# Metabolites identified in blood plasma of untreated mice in the acute stage of Trypanosoma cruzi infection

Trypanosoma cruzi is the protozoan parasite that causes Chagas disease, which has an acute phase with circulating parasites and a later chronic phase that often damages the heart. This study examined mouse blood plasma across both stages and tested carnitine as a treatment. These samples come from infected mice in the acute stage that received no treatment. Small molecules were separated on a polar C18 column and detected by untargeted mass spectrometry in positive ion mode.

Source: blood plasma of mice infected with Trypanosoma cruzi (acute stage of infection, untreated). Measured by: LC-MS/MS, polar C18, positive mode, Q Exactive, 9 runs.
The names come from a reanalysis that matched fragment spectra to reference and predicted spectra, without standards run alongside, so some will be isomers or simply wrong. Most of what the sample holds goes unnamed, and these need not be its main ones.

name	runs_identified_in
Glutamine	9/9
Glycerophosphocholine	9/9
Pantothenic acid	9/9
Phenylacetylglycine	9/9
Glu-Tyr	8/9
Methionine	8/9
N6-Succinyladenosine	8/9
Uric acid	8/9
Indolelactic acid	5/9
N-Acetylphenylalanine	5/9
N-Acetyltryptophan	5/9
Capryloylglycine	4/9
N-Formylkynurenine	3/9
4-Guanidinobutanoic acid	2/9
N1-Methyl-2-pyridone-5-carboxamide	2/9
Taurine	2/9

Several of the identified compounds come from microbial or host processing of dietary aromatic amino acids, including phenylacetylglycine, indolelactic acid and N-acetylated phenylalanine and tryptophan. N-formylkynurenine is the first product of the kynurenine route of tryptophan breakdown, and N1-methyl-2-pyridone-5-carboxamide is a breakdown product of nicotinamide. The list comes from library matching of fragment spectra, so it covers only a small fraction of the plasma metabolites.